Title: 2-iminoacetate synthase (thiH), Escherichia coli

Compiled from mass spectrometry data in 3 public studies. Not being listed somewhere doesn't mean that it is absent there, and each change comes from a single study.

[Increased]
  uropathogenic Escherichia coli CFT073 cells grown in MOPS glucose minimal medium; aerobic vs anaerobic growth, wild type: 2.7× (n=3)
  Escherichia coli K-12 MG1655 cells grown in MOPS glucose minimal medium; aerobic vs anaerobic growth, wild type: 1.8× (n=3)
  Escherichia coli ATCC 25922 grown to early stationary phase in Mueller-Hinton broth; nitroxoline-resistant mutant M1 vs wild type: 3.9× (n=4)
  engineered formatotrophic Escherichia coli K4 strains carrying the mevalonate pathway plasmid; evolved K4Me2 vs K4e parental strain, during mevalonate production: quantified only in K4Me2 (n=4)